EPHA2, Ephrin type-A receptor 2, Homo sapiens (entries 1 to 281 of 843)

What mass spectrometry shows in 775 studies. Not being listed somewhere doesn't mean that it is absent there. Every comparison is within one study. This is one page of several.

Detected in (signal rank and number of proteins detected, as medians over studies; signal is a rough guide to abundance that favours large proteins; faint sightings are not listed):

- giant cell tumor of bone cells | no. 160 of 7000 (1 study)
- SU.86.86 cells | no. 190 of 7900 (1 study)
- SNU-C5 cells (Homo sapiens with Escherichia coli) | no. 270 of 9100 (1 study)
- LM2 cells | no. 280 of 7400 (1 study)
- urothelial cells (Homo sapiens with BK polyomavirus) | no. 280 of 7500 (1 study)
- SNU-C5 cells | no. 300 of 8000 (1 study)
- urothelial cells | no. 290 of 7500 (1 study)
- vertebral bone marrow | no. 100 of 760 (1 study)
- glioblastoma stem cells | no. 200 of 2900 (2 studies, 93 to 300)
- hTERT RPE-1 cells | no. 340 of 7100 (3 studies, 310 to 910)
- endothelial cells | no. 290 of 4300 (1 study)
- pancreatic cancer cell lines | no. 300 of 3500 (1 study)
- GAMG cells | no. 420 of 7000 (2 studies, 330 to 510)
- SW1463 cells | no. 490 of 8600 (1 study)
- 1BR3-hTERT cells | no. 480 of 7400 (1 study)
- SCC13 cells | no. 370 of 4400 (1 study)
- Hs 578T cells | no. 430 of 5800 (1 study)
- PC-3 cells | no. 460 of 6400 (9 studies, middle half 390 to 530)
- urothelial tumor cells | no. 350 of 3700 (1 study)
- HBLAK cells | no. 290 of 2400 (1 study)
- N/TERT-1 keratinocytes | no. 500 of 6900 (1 study)
- bladder cancer cell lines | no. 420 of 4900 (1 study)
- MKN45 cells | no. 300 of 2400 (1 study)
- SiHa cells (Homo sapiens with Human papillomavirus type 16) | no. 380 of 3900 (1 study)
- HMC3 cells | no. 600 of 8100 (2 studies, 560 to 640)
- glioma stem cells | no. 570 of 7000 (3 studies, 340 to 1800)
- VM-Cub-1 cells | no. 340 of 2400 (1 study)
- HFE145 cells | no. 340 of 2400 (1 study)
- HUVEC-CS cells | no. 550 of 5900 (1 study)
- U251 cells | no. 530 of 5400 (3 studies, 290 to 1100)
- HCC38 cells | no. 220 of 960 (1 study)
- astrocytes (Homo sapiens with Human immunodeficiency virus 1 with Severe acute respiratory syndrome coronavirus 2) | no. 550 of 5600 (1 study)
- A549 cells (Homo sapiens with Simian adenovirus Y25 with Severe acute respiratory syndrome coronavirus 2) | no. 590 of 6400 (1 study)
- astrocytes (Homo sapiens with Severe acute respiratory syndrome coronavirus 2) | no. 570 of 5600 (1 study)
- HPAC cells | no. 510 of 4300 (2 studies, 460 to 550)
- iPSC-derived astrocytes (Homo sapiens with JC polyomavirus) | no. 700 of 7600 (1 study)
- SUIT-2.028 cells | no. 340 of 1700 (1 study)
- SaOS-2 cells | no. 600 of 5400 (2 studies, 500 to 700)
- ARPE-19 cells | no. 680 of 6600 (2 studies, 370 to 990)
- ovarian clear cell carcinoma cells | no. 660 of 6100 (1 study)
- A549 cells (Homo sapiens with Human adenovirus C serotype 5) | no. 670 of 5600 (1 study)
- PC-3 and PC-3M cells | no. 470 of 2600 (1 study)
- BT-549 cells | no. 700 of 5900 (4 studies, 470 to 1400)
- Patu-T cells | no. 490 of 2800 (1 study)
- kidney tubular epithelial cells | no. 900 of 9200 (1 study)
- gastric cancer cell lines | no. 820 of 7500 (1 study)
- 1321N1 cells | no. 1000 of 11000 (1 study)
- SKOV3-IP1 cells | no. 760 of 6300 (1 study)
- low-grade serous ovarian cancer cells | no. 570 of 3400 (1 study)
- Panc-1 cells | no. 750 of 5900 (7 studies, 220 to 1500)
- RPE1 cells | no. 550 of 3000 (5 studies, 300 to 980)
- LS180 cells | no. 1000 of 11000 (1 study)
- T24 cells | no. 770 of 5700 (3 studies, 640 to 780)
- fibroblasts (Homo sapiens with Human betaherpesvirus 5) | no. 850 of 6900 (1 study)
- HFFF-TERT fibroblasts (Homo sapiens with Vaccinia virus) | no. 860 of 6900 (2 studies, 850 to 870)
- MRC-5 cells (Homo sapiens with Simian adenovirus Y25 with Severe acute respiratory syndrome coronavirus 2) | no. 790 of 5900 (1 study)
- MDA-MB-231-LM2 cells | no. 780 of 5600 (1 study)
- EGI-1 cells | no. 810 of 5800 (1 study)
- MIA PaCa-2 cells | no. 760 of 5100 (9 studies, middle half 600 to 930)
- GP2d cells | no. 840 of 6200 (1 study)
- TIG-3 cells | no. 870 of 6700 (1 study)
- prostate cancer cells | no. 910 of 7100 (3 studies, 540 to 5800)
- HGEK-16 gingival keratinocytes (Homo sapiens with Aggregatibacter actinomycetemcomitans) | no. 620 of 3300 (1 study)
- HCT116 cells | no. 800 of 5400 (31 studies, middle half 570 to 1100)
- intrahepatic cholangiocarcinoma cell lines | no. 570 of 2700 (1 study)
- bronchial epithelial cells | no. 670 of 3700 (3 studies, 430 to 1200)
- KGN cells | no. 710 of 4100 (3 studies, 640 to 1600)
- MFM223 and MDA-MB-231 cells | no. 930 of 6900 (1 study)
- NCI-H23 cells | no. 830 of 5400 (2 studies, 440 to 1200)
- MDA-MB-435 cells | no. 520 of 2000 (1 study)
- RKO cells | no. 860 of 5600 (8 studies, middle half 690 to 1400)
- Hs 766T cells | no. 600 of 2700 (1 study)
- A375 cells | no. 880 of 5800 (15 studies, middle half 500 to 1800)
- lung microvascular endothelial cells | no. 790 of 4600 (1 study)
- UM-UC-3 cells | no. 750 of 4100 (2 studies, 560 to 940)
- NCI-H1650 cells | no. 670 of 3300 (1 study)
- iPSC-derived myoblasts | no. 880 of 5700 (1 study)
- cultured breast cell line | no. 980 of 6900 (1 study)
- JHOC-5 cells | no. 970 of 6900 (2 studies, 690 to 1200)
- H226 cells | no. 660 of 3100 (1 study)
- SCC61 cells | no. 680 of 3300 (1 study)
- LX-2 cells | no. 1000 of 7300 (2 studies, 930 to 1100)
- BT40 cells | no. 810 of 4600 (1 study)
- HLE-B3 cells | no. 810 of 4600 (1 study)
- osteosarcoma cells | no. 1000 of 7100 (1 study)
- Panc 10.05 cells | no. 890 of 5500 (1 study)
- Capan-2 cells | no. 740 of 3700 (2 studies, 660 to 820)
- blood outgrowth endothelial cells | no. 1100 of 8300 (1 study)
- cardiac endothelial cells | no. 1100 of 8400 (1 study)
- renal proximal tubular epithelial cells | no. 1100 of 7500 (1 study)
- SW620 cells | no. 1000 of 6700 (4 studies, 740 to 1100)
- bronchial epithelial cells (Homo sapiens with Severe acute respiratory syndrome coronavirus 2) | no. 910 of 5400 (1 study)
- HT-1080 cells | no. 890 of 5000 (5 studies, 280 to 2800)
- A549 cells (Homo sapiens with Influenza A virus) | no. 1100 of 7100 (4 studies, 740 to 2000)
- cultured cancer cells | no. 1100 of 8300 (1 study)
- HFFF-TERT fibroblasts | no. 1000 of 6900 (2 studies, 900 to 1200)
- MDA-MB-231 cells | no. 830 of 4300 (38 studies, middle half 590 to 1100)
- pancreatic cancer cells | no. 1100 of 7000 (2 studies, 950 to 1200)
- BLM cells | no. 1100 of 7700 (1 study)
- BPH1 cells | no. 510 of 1600 (1 study)
- Hep3B2.1-7 cells | no. 1000 of 6600 (1 study)
- HFFF2 cells | no. 1100 of 6700 (1 study)
- LS1034 cells | no. 1100 of 7900 (1 study)
- SW480 and SW620 cells | no. 780 of 3700 (1 study)
- KYSE-270 cells | no. 1200 of 8300 (1 study)
- renal proximal tubular epithelial cells (Homo sapiens with BK polyomavirus) | no. 1100 of 7500 (1 study)
- trophectoderm stem cells | no. 720 of 3000 (1 study)
- Huh7 cells (Homo sapiens with SARS coronavirus) | no. 1100 of 6500 (1 study)
- N/TERT keratinocytes | no. 900 of 4700 (1 study)
- MO3.13 cells | no. 660 of 2400 (2 studies, 140 to 1200)
- endothelial colony forming cells | no. 1200 of 8300 (1 study)
- HPAF-II cells | no. 830 of 3800 (2 studies, 670 to 980)
- urothelial tumoroids | no. 840 of 3800 (1 study)
- RPTEC/TERT1 cells | no. 860 of 4000 (1 study)
- HGEK-16 gingival keratinocytes (Homo sapiens with Aggregatibacter aphrophilus) | no. 790 of 3300 (1 study)
- HUVEC | no. 1100 of 6000 (7 studies, 240 to 2100)
- cholangiocytes | no. 1200 of 7500 (1 study)
- A549 cells (Homo sapiens with Influenza B virus) | no. 1000 of 5300 (1 study)
- SCaBER cells | no. 1000 of 5400 (1 study)
- A549 cells | no. 1100 of 6300 (27 studies, middle half 840 to 1900)
- hepatic stellate cells | no. 1100 of 6400 (1 study)
- AGS cells | no. 1000 of 5300 (3 studies, 850 to 1600)
- SNU-423 cells | no. 1200 of 6600 (1 study)
- EA.hy926 cells | no. 1300 of 7900 (2 studies, 1000 to 1500)
- OECM-1 cells | no. 1200 of 6700 (1 study)
- C-28/I2 cells | no. 890 of 3800 (1 study)
- H441 cells | no. 1300 of 7600 (3 studies, 1300 to 1400)
- hTERT-BJ-5ta fibroblasts | no. 700 of 2300 (1 study)
- BJ-5ta cells | no. 1200 of 6400 (1 study)
- RT-112 cells | no. 740 of 2600 (1 study)
- kidney endothelial cells | no. 1300 of 8500 (1 study)
- HBEC3-KT cells | no. 990 of 4600 (1 study)
- H1299 cells | no. 1200 of 7300 (3 studies, 1100 to 1900)
- SUIT-2 cells | no. 730 of 2500 (1 study)
- fibroblasts | no. 1200 of 7000 (4 studies, 680 to 3200)
- umbilical vein endothelial cells | no. 1100 of 5400 (5 studies, 260 to 1900)
- HSMM-C3 cells | no. 950 of 4100 (1 study)
- bronchial epithelial cells (Homo sapiens with Severe acute respiratory syndrome-related coronavirus) | no. 1100 of 5400 (1 study)
- WI-38 cells | no. 740 of 2500 (1 study)
- A1847 cells | no. 980 of 4400 (1 study)
- HT-29 cells | no. 1300 of 7100 (6 studies, 740 to 2000)
- DKFZ-BT40 cells | no. 1100 of 5600 (1 study)
- CHME3 cells | no. 920 of 3800 (1 study)
- fibroblasts (Homo sapiens with Murine respirovirus) | no. 1300 of 7300 (1 study)
- cardiac organoids | no. 1200 of 6600 (1 study)
- ES-2 cells | no. 1000 of 4800 (1 study)
- CuFi-5 cells | no. 910 of 3700 (1 study)
- HPDE cells | no. 760 of 2500 (1 study)
- HGEK-16 gingival keratinocytes | no. 840 of 3100 (1 study)
- Huh7 cells | no. 1300 of 7200 (11 studies, middle half 920 to 1500)
- OVCAR-3 cells | no. 1400 of 8700 (2 studies, 1100 to 1700)
- NIH:OVCAR-3 cells | no. 1100 of 4900 (1 study)
- SW1990 cells | no. 1300 of 7000 (1 study)
- dermal microvascular endothelial cells | no. 1300 of 6700 (2 studies, 1200 to 1300)
- triple-negative breast cancer cells | no. 740 of 2300 (1 study)
- olfactory neuroepithelial cells | no. 840 of 2900 (1 study)
- HCCLM3 cells | no. 1200 of 5800 (1 study)
- valve interstitial cells | no. 1400 of 7600 (1 study)
- AsPC-1 cells | no. 990 of 4000 (3 studies, 440 to 1900)
- U2OS cells | no. 1100 of 5200 (18 studies, middle half 910 to 2000)
- HGEK-16 gingival keratinocytes (Homo sapiens with Aggregatibacter aphrophilus with Aggregatibacter actinomycetemcomitans) | no. 910 of 3300 (1 study)
- neuroepithelial stem cells | no. 900 of 3200 (1 study)
- HFF-1 cells (Homo sapiens with Human betaherpesvirus 5) | no. 1100 of 5100 (1 study)
- Huh7 cells (Homo sapiens with Severe acute respiratory syndrome coronavirus 2) | no. 1400 of 7600 (1 study)
- A549-ACE2 cells | no. 1300 of 6000 (2 studies, 880 to 1600)
- SK-MEL-147 cells | no. 1400 of 8000 (1 study)
- MRC-5 cells | no. 1100 of 4700 (2 studies, 820 to 1400)
- SW480 cells | no. 1400 of 6900 (7 studies, 520 to 1800)
- lung endothelial cells | no. 1500 of 8500 (1 study)
- DU145 cells | no. 1300 of 6200 (2 studies, 1200 to 1400)
- brain endothelial cells | no. 1500 of 8500 (1 study)
- gingival epithelial cells | no. 560 of 1100 (1 study)
- PL45 cells | no. 830 of 2500 (1 study)
- IMR-90 cells | no. 1400 of 7500 (1 study)
- LPS141 cells | no. 1400 of 6600 (1 study)
- Huh7 cells (Homo sapiens with MERS coronavirus) | no. 1400 of 6900 (1 study)
- NUGC-4 cells | no. 810 of 2300 (1 study)
- A549-ACE2 cells (Homo sapiens with Severe acute respiratory syndrome coronavirus 2) | no. 1300 of 6000 (2 studies, 730 to 1900)
- liver endothelial cells | no. 1600 of 8400 (1 study)
- podocytes | no. 880 of 2700 (2 studies, 820 to 940)
- OKF6/TERT1 cells | no. 1100 of 4100 (1 study)
- A431 cells | no. 1500 of 7900 (3 studies, 1400 to 1800)
- SK-OV-3 cells | no. 1100 of 4400 (4 studies, 1000 to 1400)
- UPMM3 cells | no. 980 of 3200 (1 study)
- KURAMOCHI cells | no. 1200 of 5100 (1 study)
- DKFZ-BT66 cells | no. 1300 of 5700 (1 study)
- epidermal keratinocytes | no. 1000 of 3400 (2 studies, 210 to 1800)
- SW48 cells | no. 1000 of 3400 (1 study)
- lentoid bodies | no. 1700 of 8700 (1 study)
- glioblastoma cells | no. 1500 of 7200 (3 studies, 1200 to 3300)
- myoblasts (Homo sapiens with Zika virus) | no. 1000 of 3300 (1 study)
- KM12SM cells | no. 1500 of 6700 (1 study)
- A549 cells (Homo sapiens with Severe acute respiratory syndrome coronavirus 2) | no. 1200 of 4100 (4 studies, 820 to 1900)
- KM12C cells | no. 1500 of 6800 (1 study)
- brain microvascular endothelial cells | no. 1300 of 4900 (5 studies, 1100 to 1700)
- keratinocytes | no. 1200 of 4000 (5 studies, 980 to 1500)
- bone marrow mesenchymal stem cells | no. 1400 of 5500 (2 studies, 1200 to 1600)
- astrocytes | no. 1200 of 4000 (3 studies, 450 to 1300)
- hCMEC/D3 cells | no. 1400 of 5500 (2 studies)
- myoblasts | no. 1100 of 3400 (1 study)
- iPSC-derived astrocytes | no. 1600 of 6800 (4 studies, 1300 to 2300)
- lung adenocarcinoma cells | no. 1600 of 7100 (2 studies, 530 to 2700)
- NCI-H1568 cells | no. 1600 of 7200 (1 study)
- CFPAC-1 cells | no. 920 of 2300 (1 study)
- mesangial cells | no. 1600 of 6800 (1 study)
- RMG-1 cells | no. 990 of 2500 (1 study)
- ERα-CALUX cells | no. 1400 of 4700 (1 study)
- low-grade serous ovarian carcinoma cell lines | no. 1500 of 5500 (1 study)
- iPSC-derived endothelial cells | no. 1600 of 6700 (1 study)
- cancer cell lines | no. 1700 of 6900 (2 studies, 790 to 2600)
- esophagus | no. 1600 of 5800 (3 studies, 1400 to 2100)
- NCI-H1975 cells | no. 1800 of 7900 (1 study)
- RD cells | no. 1800 of 7700 (2 studies, 1800 to 1900)
- luminal progenitor cells | no. 1600 of 5800 (1 study)
- bone marrow stromal stem cells | no. 1300 of 3700 (1 study)
- EBC-1 cells | no. 1500 of 5000 (2 studies, 1400 to 1500)
- Ewing sarcoma cells | no. 1800 of 7300 (1 study)
- BEAS-2B cells | no. 1500 of 5200 (2 studies, 1300 to 1700)
- HSC-6 cells | no. 1200 of 3200 (1 study)
- mesenchymal stem cells | no. 1500 of 5100 (4 studies, 1300 to 4300)
- iPSC-derived cardiomyocytes | no. 1600 of 6000 (5 studies, 1100 to 2600)
- A673 cells | no. 1600 of 5900 (2 studies, 720 to 2600)
- BxPC-3 cells | no. 1200 of 3300 (3 studies, 750 to 1200)
- SF188 cells | no. 1100 of 2800 (1 study)
- PSN1 cells | no. 2000 of 8900 (1 study)
- proximal tubular epithelial cells | no. 1700 of 6400 (1 study)
- A375R cells | no. 1600 of 5600 (1 study)
- internal thoracic artery endothelial cells | no. 1200 of 3000 (1 study)
- CaOV3 cells | no. 1500 of 5000 (1 study)
- OE33 cells | no. 1500 of 4600 (2 studies, 1200 to 1800)
- SK-HEP-1 cells | no. 1300 of 3600 (1 study)
- liver sinusoidal endothelial cells | no. 1800 of 6800 (1 study)
- aortic endothelial cells | no. 1700 of 6100 (2 studies, 1500 to 2000)
- LN-18 cells | no. 1100 of 2300 (1 study)
- cancer-associated fibroblasts | no. 1800 of 6700 (2 studies, 1500 to 2100)
- 786-O cells | no. 890 of 1600 (1 study)
- Calu-3 cells (Homo sapiens with Severe acute respiratory syndrome coronavirus 2) | no. 1900 of 7400 (4 studies, 1200 to 3000)
- KM12 cells | no. 1600 of 5500 (2 studies, 1000 to 2300)
- patient-derived tumoroids | no. 1800 of 6600 (1 study)
- limbal epithelial stem cells | no. 1400 of 4100 (1 study)
- H1688 cells | no. 1000 of 2200 (1 study)
- A549-ACE2 cells (Homo sapiens with Severe acute respiratory syndrome-related coronavirus) | no. 1700 of 5700 (1 study)
- SQ20B cells | no. 1300 of 3200 (1 study)
- Huh7 cells (Homo sapiens with Poliovirus) | no. 960 of 1800 (1 study)
- NCH82 cells | no. 1200 of 2600 (1 study)
- SCC-25 cells | no. 1300 of 3300 (1 study)
- dermal lymphatic endothelial cells | no. 1600 of 4600 (1 study)
- enteroids | no. 1800 of 6300 (1 study)
- ovarian carcinoma | no. 1500 of 4400 (1 study)
- trophoblast stem cells | no. 1500 of 4400 (1 study)
- myotubes | no. 1600 of 4800 (1 study)
- HCT-15 cells | no. 1800 of 5900 (2 studies, 1200 to 2400)
- Huh7 cells (Homo sapiens with Zika virus) | no. 1000 of 1800 (1 study)
- MelJuSo cells | no. 1700 of 5000 (2 studies, 370 to 3000)
- breast cell lines | no. 1100 of 2300 (1 study)
- dermal fibroblasts | no. 1800 of 5800 (4 studies, 1500 to 2700)
- WPMY-1 cells | no. 1300 of 3100 (1 study)
- HFFF-TERT fibroblasts (Homo sapiens with human cytomegalovirus) | no. 1800 of 5800 (1 study)
- colorectal cancer organoids | no. 1900 of 6300 (2 studies, 1200 to 2600)
- JSQ-3 cells | no. 1400 of 3300 (1 study)
- SNU-387 cells | no. 1900 of 6300 (2 studies, 1800 to 2000)
- coronary artery endothelial cells | no. 1500 of 3900 (4 studies, 820 to 2300)
- skin organoid epidermis | no. 2100 of 7100 (1 study)
- epidermis | no. 1100 of 1900 (1 study)
- WM239A cells | no. 2100 of 7200 (1 study)
- bone marrow mesenchymal stromal cells | no. 1900 of 5800 (1 study)
- pancreatic ductal adenocarcinoma cells | no. 950 of 1400 (1 study)
- intestinal epithelial cell monolayers | no. 1900 of 5500 (1 study)
- SW1710 cells | no. 1300 of 2500 (1 study)
- neural stem cells | no. 2300 of 8400 (2 studies, 2000 to 2700)
- RCC4 cells | no. 2000 of 6300 (1 study)
- MD55A3 cells | no. 2200 of 7700 (1 study)
- HFFF2 cells (Homo sapiens with Human betaherpesvirus 5) | no. 2100 of 6800 (1 study)
- HFF-1 cells | no. 1800 of 4700 (4 studies, 1600 to 2300)
- HPNE cells | no. 1800 of 4900 (1 study)
- MCF10A cells | no. 2100 of 6800 (6 studies, 1100 to 3300)
- UPMM2 cells | no. 1400 of 3000 (1 study)
- placenta barrier model | no. 2200 of 7000 (1 study)
- OVCAR-8 cells | no. 1300 of 2300 (1 study)
- cardiac fibroblasts | no. 1500 of 3200 (2 studies, 1200 to 1800)
- PEO1 cells | no. 2100 of 6300 (1 study)